# dynamin GTPase (DNM1), Macaca fascicularis [A0A2K5UT36]

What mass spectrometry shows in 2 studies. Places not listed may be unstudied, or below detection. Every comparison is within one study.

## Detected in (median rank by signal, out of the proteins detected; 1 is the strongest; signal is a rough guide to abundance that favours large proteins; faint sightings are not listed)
  cerebral cortex  #1100 of 5300 (1 study)
  spinal cord  #1400 of 5200 (1 study)

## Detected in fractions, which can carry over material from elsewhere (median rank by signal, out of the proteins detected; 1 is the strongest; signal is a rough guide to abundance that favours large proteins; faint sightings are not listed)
  cerebral cortex, synaptosomes  #110 of 7900 (1 study)